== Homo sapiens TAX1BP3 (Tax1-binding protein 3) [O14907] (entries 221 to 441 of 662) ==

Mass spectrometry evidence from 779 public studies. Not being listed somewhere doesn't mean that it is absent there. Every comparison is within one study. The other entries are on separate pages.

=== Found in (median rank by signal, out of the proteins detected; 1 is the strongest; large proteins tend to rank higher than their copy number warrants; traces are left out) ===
- A549 cells	no. 2200 of 6500 (23 studies, middle half 1600 to 3300)
- SiHa cells (Homo sapiens with Human papillomavirus type 16)	no. 1700 of 3900 (1 study)
- glioblastoma primary cells	no. 1500 of 3200 (1 study)
- Caki-2 cells	no. 1600 of 3300 (1 study)
- iPSC-derived cardiomyocytes	no. 2100 of 6200 (5 studies, 1600 to 3200)
- A549-ACE2 cells	no. 2100 of 6000 (2 studies, 1200 to 3000)
- colon mucosa	no. 1800 of 4200 (3 studies, 1800 to 2400)
- iPSC-derived astrocytes	no. 2300 of 6900 (3 studies, 1800 to 2500)
- enteroids	no. 2200 of 6300 (1 study)
- HepaRG cells	no. 1400 of 2400 (1 study)
- NCI-H2030 cells	no. 2100 of 5600 (2 studies, 1800 to 2300)
- pancreatic cancer cells	no. 2300 of 7000 (2 studies, 2200 to 2400)
- HFE cells	no. 1100 of 1700 (1 study)
- right atrium	no. 2000 of 5200 (2 studies, 1800 to 2300)
- fibroblasts	no. 2100 of 5700 (6 studies, 740 to 3700)
- dermal microvascular endothelial cells	no. 2300 of 6700 (2 studies, 1800 to 2800)
- Patu-T cells	no. 1500 of 2800 (1 study)
- T-REx-293 cells	no. 2600 of 8900 (1 study)
- cholangiocytes	no. 2400 of 7500 (1 study)
- thoracic aorta	no. 2300 of 6800 (1 study)
- breast	no. 2200 of 5900 (3 studies, 1300 to 4100)
- SUIT-2 cells	no. 1400 of 2500 (1 study)
- Flp-In 293 cells	no. 2500 of 7700 (1 study)
- HAP1 cells	no. 2400 of 7300 (6 studies, 1900 to 4200)
- pancreatic cancer cell lines	no. 1700 of 3500 (1 study)
- SK-OV-3 cells	no. 2000 of 4900 (2 studies, 1400 to 2600)
- A-498 cells	no. 2100 of 5300 (2 studies, 1100 to 3000)
- LS174T cells	no. 2000 of 4700 (2 studies, 1800 to 2200)
- colon	no. 1900 of 4600 (4 studies, 1400 to 2800)
- brain organoids (Homo sapiens with Oropouche virus)	no. 2100 of 5200 (1 study)
- meibomian gland carcinoma cells	no. 1800 of 3800 (1 study)
- foreskin fibroblasts	no. 1600 of 3000 (3 studies, 1100 to 1800)
- NCI-H23 cells	no. 2100 of 5400 (2 studies, 1400 to 2800)
- U2OS cells	no. 2400 of 6500 (10 studies, middle half 2100 to 3800)
- iPSC-derived myoblasts	no. 2200 of 5700 (1 study)
- mature monocyte-derived dendritic cells (Homo sapiens with human herpesvirus 1)	no. 1800 of 3800 (1 study)
- C-28/I2 cells	no. 1800 of 3800 (1 study)
- pancreatic neuroendocrine neoplasm	no. 2500 of 7000 (1 study)
- SW48 cells	no. 1700 of 3400 (1 study)
- MDA-MB-231 cells	no. 2100 of 4900 (25 studies, middle half 1200 to 2700)
- HK-2 cells	no. 2100 of 4600 (2 studies, 1100 to 3000)
- fibroblastic foci	no. 1600 of 2700 (1 study)
- colon submucosa/wall	no. 1700 of 3000 (1 study)
- Ishikawa cells	no. 1900 of 3900 (1 study)
- ABC-1 cells	no. 1800 of 3300 (1 study)
- MO3.13 cells	no. 1600 of 2600 (2 studies, 1200 to 1900)
- honeycomb cyst airway	no. 1800 of 3500 (1 study)
- Huh7 cells	no. 2600 of 7400 (9 studies, middle half 1100 to 3700)
- iPSC-derived midbrain progenitor cells	no. 2500 of 6700 (1 study)
- uterine fluid	no. 1500 of 2400 (1 study)
- K029A cells	no. 2400 of 6300 (1 study)
- HEK293T cells	no. 2500 of 6400 (17 studies, middle half 1600 to 3600)
- bile duct	no. 2100 of 4600 (1 study)
- bone marrow mesenchymal stromal cells	no. 2200 of 4800 (2 studies, 2100 to 2200)
- embryoid bodies	no. 2100 of 4700 (1 study)
- HFE145 cells	no. 1500 of 2400 (1 study)
- LUHMES cells	no. 2100 of 4700 (2 studies, 1200 to 3000)
- macrophages	no. 1900 of 3900 (1 study)
- hippocampus	no. 2000 of 4100 (1 study)
- MV4-11 cells	no. 2600 of 6700 (3 studies, 2100 to 3900)
- articular chondrocytes	no. 2700 of 7200 (1 study)
- DLD-1 cells	no. 2400 of 5600 (6 studies, 1600 to 2600)
- epithelial cells	no. 1700 of 2900 (1 study)
- SKOV3-IP1 cells	no. 2500 of 6300 (1 study)
- EBC-1 cells	no. 2200 of 5000 (2 studies, 1600 to 2900)
- DKFZ-BT66 cells	no. 2400 of 5700 (1 study)
- prostate cancer cells	no. 3100 of 9600 (1 study)
- A431/CCKBR cells	no. 1900 of 3500 (1 study)
- DKFZ-BT40 cells	no. 2400 of 5600 (1 study)
- right ventricle myocardium	no. 1600 of 2600 (1 study)
- MCF7 and T47D cells	no. 2800 of 7400 (1 study)
- HFF-1 cells (Homo sapiens with Human betaherpesvirus 5)	no. 2300 of 5100 (1 study)
- cerebral organoids	no. 2700 of 6800 (5 studies, 1600 to 4200)
- platelets	no. 2000 of 3800 (2 studies, 1300 to 2700)
- choroid plexus organoids	no. 2600 of 6300 (1 study)
- NIH:OVCAR-3 cells	no. 2300 of 4900 (1 study)
- tumor	no. 2600 of 6200 (1 study)
- luminal progenitor cells	no. 2500 of 5800 (1 study)
- cardiac microtissue	no. 1900 of 3300 (1 study)
- SK-N-SH cells (Homo sapiens with Japanese encephalitis virus)	no. 1900 of 3200 (1 study)
- neural progenitor cells	no. 2900 of 7500 (2 studies, 1300 to 4500)
- OKF6/TERT1 cells	no. 2100 of 4100 (1 study)
- paraganglioma	no. 2000 of 3500 (1 study)
- HPAC cells	no. 2200 of 4300 (2 studies, 1500 to 2900)
- iPSC-derived astrocytes (Homo sapiens with JC polyomavirus)	no. 2900 of 7600 (1 study)
- 2102Ep cells	no. 1900 of 3200 (1 study)
- SK-MEL-2 cells	no. 2700 of 6600 (1 study)
- SUM159PT cells	no. 2500 of 5500 (3 studies, 940 to 5000)
- H1792 cells	no. 1800 of 2900 (1 study)
- Capan-2 cells	no. 2100 of 3700 (2 studies, 1200 to 2900)
- jejunal enteroids	no. 2800 of 6700 (1 study)
- iPSC-derived podocytes	no. 2000 of 3400 (1 study)
- RERF-LC-KJ cells	no. 1900 of 3300 (1 study)
- breast tumor	no. 2300 of 4500 (4 studies, 1200 to 4200)
- SK-N-SH cells (Homo sapiens with West Nile virus)	no. 1900 of 3200 (1 study)
- lung tumor	no. 2400 of 4700 (5 studies, 840 to 2900)
- PNT1A cells	no. 2500 of 5300 (1 study)
- pancreatic duct-like organoids	no. 2500 of 5200 (2 studies, 2400 to 2600)
- induced pluripotent stem cells	no. 3100 of 7900 (10 studies, middle half 2100 to 3300)
- LM3 cells	no. 2500 of 5300 (1 study)
- BeWo b30 cells	no. 2200 of 4000 (1 study)
- HPAF-II cells	no. 2100 of 3800 (2 studies, 1300 to 3000)
- OVCAR-3 cells	no. 3000 of 7300 (3 studies, 1100 to 4400)
- ARPE-19 cells	no. 2800 of 6600 (2 studies, 1600 to 4000)
- nasal epithelium ALI culture (Homo sapiens with Severe acute respiratory syndrome coronavirus 2)	no. 2300 of 4300 (1 study)
- small airway	no. 1800 of 2600 (1 study)
- cardiac fibroblasts	no. 2000 of 3200 (2 studies, 1300 to 2700)
- myotubes	no. 2100 of 3700 (2 studies, 890 to 3400)
- kidney	no. 1900 of 3000 (3 studies, 1200 to 3100)
- HEK293 Flp-In cells	no. 3200 of 8400 (1 study)
- LS1034 cells	no. 3100 of 7900 (1 study)
- kidney tubulointerstitium	no. 2900 of 6800 (1 study)
- PEO1 cells	no. 2800 of 6300 (1 study)
- BT-549 cells	no. 2800 of 6100 (2 studies, 2000 to 3500)
- stem cell-derived cerebral organoids	no. 2700 of 5600 (1 study)
- stem cell-derived islets	no. 2400 of 4700 (1 study)
- VL-17A cells	no. 2800 of 6100 (1 study)
- NT2-D1 cells	no. 2500 of 5000 (1 study)
- GP2d cells	no. 3000 of 6700 (1 study)
- hepatocyte spheroids	no. 2000 of 3200 (1 study)
- SH-SY5Y cells	no. 3100 of 7500 (6 studies, 1700 to 4300)
- HepG2 cells	no. 3100 of 7200 (15 studies, middle half 2600 to 3800)
- nasal epithelium ALI culture	no. 2400 of 4300 (1 study)
- placental villi	no. 2100 of 3200 (1 study)
- MelJuSo cells	no. 3000 of 6700 (1 study)
- cultured breast cell line	no. 3100 of 6900 (1 study)
- MRC-5 cells (Homo sapiens with Simian adenovirus Y25 with Severe acute respiratory syndrome coronavirus 2)	no. 2800 of 5900 (1 study)
- embryonic stem cells	no. 3100 of 7200 (5 studies, 1500 to 5300)
- Huh7 cells (Homo sapiens with Severe acute respiratory syndrome coronavirus 2)	no. 2800 of 5900 (2 studies, 1100 to 4600)
- A375 cells	no. 2900 of 6200 (9 studies, middle half 2600 to 4000)
- SK-N-SH cells	no. 2100 of 3300 (1 study)
- SNU-C5 cells (Homo sapiens with Escherichia coli)	no. 3600 of 9100 (1 study)
- liver	no. 2500 of 4600 (2 studies, 2000 to 3100)
- NCI-H838 cells	no. 2100 of 3100 (1 study)
- BxPC-3 cells	no. 2200 of 3300 (3 studies, 1200 to 2200)
- ERα-CALUX cells	no. 2600 of 4700 (1 study)
- DAOY cells	no. 2900 of 5900 (2 studies, 1300 to 4500)
- fibroblasts (Homo sapiens with Murine respirovirus)	no. 3200 of 7300 (1 study)
- endothelial cells	no. 2500 of 4300 (1 study)
- SNU-C5 cells	no. 3400 of 8000 (1 study)
- COR-L24 cells	no. 3500 of 8500 (1 study)
- melanoma	no. 3200 of 7300 (3 studies, 990 to 3300)
- neural stem cells	no. 3500 of 8400 (2 studies, 2000 to 5000)
- SCaBER cells	no. 2800 of 5400 (1 study)
- HFFF-TERT fibroblasts (Homo sapiens with human cytomegalovirus)	no. 2900 of 5800 (1 study)
- OCI-AML3 cells	no. 2700 of 5100 (2 studies, 2300 to 3200)
- glioblastoma tumor	no. 2100 of 3100 (1 study)
- EGI-1 cells	no. 2900 of 5800 (1 study)
- PC-3 cells	no. 3300 of 7200 (6 studies, 2800 to 4400)
- SK-MEL-239 cells	no. 2600 of 4700 (1 study)
- H4 cells	no. 2800 of 5100 (1 study)
- cultured cancer cells	no. 3500 of 8300 (1 study)
- RKO cells	no. 2800 of 5200 (5 studies, 880 to 3500)
- LNCaP cells	no. 3100 of 6300 (4 studies, 2100 to 4700)
- HFFF-TERT fibroblasts	no. 3300 of 6900 (2 studies, 3100 to 3400)
- GAMG cells	no. 3300 of 7000 (2 studies, 3100 to 3400)
- HFFF-TERT fibroblasts (Homo sapiens with Vaccinia virus)	no. 3300 of 6900 (2 studies, 3000 to 3500)
- middle temporal gyrus	no. 2300 of 3200 (1 study)
- OV81.2 cells	no. 3400 of 7200 (1 study)
- 1321N1 cells	no. 4100 of 11000 (1 study)
- pancreatic islets	no. 3300 of 6900 (1 study)
- monocyte-derived macrophages	no. 3000 of 5800 (4 studies, 2200 to 3300)
- cancer cell lines	no. 3200 of 6600 (1 study)
- HPNE cells	no. 2800 of 4900 (1 study)
- Jurkat cells	no. 3200 of 6500 (9 studies, middle half 2400 to 4100)
- QH cells	no. 2400 of 3500 (1 study)
- HepAD38 cells	no. 2700 of 4400 (1 study)
- bladder cancer cell lines	no. 2800 of 4900 (1 study)
- renal proximal tubular epithelial cells	no. 3500 of 7500 (1 study)
- NCI-H1650 cells	no. 2300 of 3300 (1 study)
- HCT116 cells	no. 3100 of 6000 (23 studies, middle half 2400 to 3800)
- retinal pigment epithelium	no. 3400 of 7100 (1 study)
- mesangial cells	no. 3400 of 6800 (1 study)
- 143B cells	no. 2800 of 4500 (1 study)
- UM-UC-3 cells	no. 2900 of 5200 (1 study)
- Hs 578T cells	no. 3100 of 5600 (2 studies, 2200 to 4000)
- PSN1 cells	no. 3900 of 8900 (1 study)
- cultured adipocytes	no. 3200 of 6000 (1 study)
- MOLT-4 cells	no. 3300 of 6100 (1 study)
- craniopharyngioma	no. 2500 of 3600 (1 study)
- HEK293 cells	no. 3600 of 7300 (20 studies, middle half 2600 to 4400)
- cancer-associated fibroblasts	no. 3500 of 6700 (2 studies, 2700 to 4200)
- renal proximal tubular epithelial cells (Homo sapiens with BK polyomavirus)	no. 3700 of 7500 (1 study)
- SK-N-BE(2)-C cells	no. 2900 of 4700 (1 study)
- A549-hACE2 cells	no. 3500 of 6700 (1 study)
- MD55A3 cells	no. 3700 of 7700 (1 study)
- A549-hACE2 cells (Homo sapiens with Severe acute respiratory syndrome coronavirus 2)	no. 3500 of 6700 (1 study)
- iPSC-derived cardiomyocyte differentiation culture	no. 2800 of 4400 (1 study)
- kidney tubules	no. 3000 of 5000 (1 study)
- Calu-3 cells	no. 3700 of 7400 (2 studies, 2300 to 5100)
- blood platelets	no. 2800 of 4100 (1 study)
- mammary epithelial and breast cancer cell lines	no. 2900 of 4300 (1 study)
- pluripotent stem cells	no. 3300 of 5600 (1 study)
- 22Rv1 cells	no. 3300 of 5600 (4 studies, 2800 to 3700)
- SK-N-BE(2) cells	no. 3500 of 6000 (1 study)
- bone marrow mesenchymal stem cells	no. 3400 of 5500 (2 studies, 2700 to 4000)
- LP-1 cells	no. 4100 of 8100 (1 study)
- primary hepatocytes	no. 3300 of 5400 (2 studies, 2600 to 4100)
- iPSC-derived neuronal cells	no. 4100 of 7600 (1 study)
- iPSC-derived cardiac cells	no. 3900 of 6800 (1 study)
- synovial membrane	no. 3900 of 7000 (1 study)
- 1BR3-hTERT cells	no. 4000 of 7400 (1 study)
- OV231 cells	no. 4000 of 7200 (1 study)
- OE33 cells	no. 3500 of 5500 (1 study)
- urothelial cells	no. 4100 of 7500 (1 study)
- induced neurons	no. 4400 of 8700 (2 studies, 3300 to 5600)
- OPM-2 cells	no. 4300 of 8100 (1 study)
- aortic smooth muscle cells	no. 3500 of 5300 (1 study)
- kidney tubular epithelial cells	no. 4600 of 9200 (1 study)
- gastric cancer cell lines	no. 4200 of 7500 (1 study)
- osteoblasts	no. 4000 of 7100 (1 study)
- sperm	no. 3400 of 5000 (1 study)
- KYSE-270 cells	no. 4400 of 8300 (1 study)
- kidney cortex	no. 3800 of 6200 (1 study)
- ML-2 cells	no. 3700 of 5800 (1 study)
- MDA-MB-468 cells	no. 4000 of 6700 (3 studies, 2100 to 4500)
- medulloblastoma	no. 4300 of 7700 (2 studies, 3500 to 5100)
- cervical squamous cell carcinoma cells	no. 3900 of 6300 (1 study)
- SU.86.86 cells	no. 4400 of 7900 (1 study)
- induced hepatocytes	no. 3800 of 5900 (1 study)
- mammary xenograft tumor (Homo sapiens with Mus musculus)	no. 4500 of 8100 (1 study)